## Myoz1 – Myozenin-1 in Mus musculus

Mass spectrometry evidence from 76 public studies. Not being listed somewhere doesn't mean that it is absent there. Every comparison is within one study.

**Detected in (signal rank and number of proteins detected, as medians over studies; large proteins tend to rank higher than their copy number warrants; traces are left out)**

  muscle	no. 52 of 3500 (3 studies, 46 to 220)
  extensor digitorum longus muscle	no. 58 of 3400 (2 studies, 57 to 58)
  skeletal muscle	no. 64 of 3200 (17 studies, middle half 44 to 110)
  gastrocnemius muscle	no. 59 of 2700 (7 studies, 31 to 83)
  triceps brachii muscle	no. 56 of 2000 (1 study)
  tibialis anterior muscle	no. 56 of 1900 (4 studies, 48 to 65)
  quadriceps muscle	no. 74 of 3100 (3 studies, 40 to 83)
  skeletal muscle fibers	no. 56 of 1500 (3 studies, 47 to 450)
  diaphragm	no. 140 of 6100 (1 study)
  muscle-tendon junction	no. 120 of 3400 (1 study)
  flexor digitorum brevis muscle	no. 84 of 1700 (1 study)
  soleus muscle	no. 140 of 2700 (9 studies, middle half 130 to 160)
  back skin	no. 340 of 3600 (1 study)
  forepaw	no. 660 of 3500 (1 study)
  rectus femoris muscle	no. 700 of 2700 (1 study)
  tendon	no. 740 of 3000 (2 studies, 160 to 1300)
  pelvis	no. 1300 of 6100 (1 study)
  forearm bone	no. 1400 of 6400 (1 study)
  skin	no. 1200 of 2600 (3 studies, 570 to 1400)
  brown adipose tissue	no. 1600 of 3800 (10 studies, middle half 1100 to 2100)
  subcutaneous white adipose tissue	no. 2600 of 6900 (2 studies, 1200 to 3900)
  subcutaneous adipose tissue	no. 2700 of 6200 (2 studies, 220 to 5200)
  dorsal root ganglion	no. 3300 of 7500 (2 studies, 1400 to 5200)
  sciatic nerve	no. 3200 of 7000 (3 studies, 540 to 3400)
  femur	no. 3200 of 6200 (1 study)
  intestine	no. 3000 of 4500 (1 study)
  mammary xenograft tumor (Homo sapiens with Mus musculus)	no. 5500 of 8100 (1 study)

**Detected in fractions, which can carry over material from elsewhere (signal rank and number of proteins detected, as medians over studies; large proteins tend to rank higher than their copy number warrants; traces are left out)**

  skeletal muscle, insoluble fraction	no. 13 of 1800 (1 study)
  skeletal muscle, myofibrillar fraction	no. 40 of 1100 (1 study)
  triceps brachii muscle, myofibrillar fraction	no. 44 of 460 (1 study)
  brown adipose tissue, mitochondria	no. 570 of 4300 (1 study)
  skeletal muscle, soluble fraction	no. 520 of 3100 (1 study)
  skeletal muscle, integral membranes	no. 310 of 1100 (1 study)
  lung, nuclear extract	no. 1100 of 7400 (1 study)

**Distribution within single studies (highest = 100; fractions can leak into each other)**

  skeletal muscle 100, heart 27, liver 21, kidney 20, down to spleen 14
  skeletal muscle 100, muscle-tendon junction 33, tendon 19
  skeletal muscle 100, subcutaneous white adipose tissue 1

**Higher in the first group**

  laser-microdissected type IIa fibers of soleus and tibialis anterior muscle from mice | homozygous R349P desmin knock-in vs wild type, type IIa fibers | 1.8x (n=3)

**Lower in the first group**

  gastrocnemius muscle of adult male mice | COX10 knockout vs wild type | 2.7x (n=3)
  liver of male C57BL/6 mice | CCl4 vs olive oil control | 1.5x (n=3)

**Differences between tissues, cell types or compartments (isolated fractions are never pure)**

  Mus musculus | heart vs skeletal muscle | 3.9x lower (n=4)
  Mus musculus nuclear extract | lung vs liver, ZT10 | quantified only in Lung ZT10 (n=3)
  myosin-heavy-chain-immunolabeled, laser-microdissected skeletal muscle fibers from soleus and tibialis anterior of wild-type mice | type IIa vs type I fibers | 1.6x higher (n=13)
  myosin-heavy-chain-immunolabeled, laser-microdissected skeletal muscle fibers from soleus and tibialis anterior of wild-type mice | type IIb vs type I fibers | 3.1x higher (n=15)
  myosin-heavy-chain-immunolabeled, laser-microdissected skeletal muscle fibers from soleus and tibialis anterior of wild-type mice | type IIx vs type I fibers | 2.3x higher (n=13)
  single skeletal muscle fibres from mice | fast-twitch vs slow-twitch fibres, wild type | 11x higher (n=4)
  soleus muscle of mice, dissected into parts | tendon vs central muscle | 5.1x lower (n=4)